Nepl11 – GH23891p, Drosophila melanogaster

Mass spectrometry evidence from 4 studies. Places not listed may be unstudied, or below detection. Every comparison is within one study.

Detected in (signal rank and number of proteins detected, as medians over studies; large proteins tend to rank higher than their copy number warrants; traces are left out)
head | rank 1200 of 5300 (3 studies, 1100 to 1500)
larva | rank 1700 of 5000 (1 study)
prepupa | rank 3000 of 6900 (1 study)

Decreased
Drosophila melanogaster prepupae | Lsp2 knockdown vs control | 1.6× (n=6)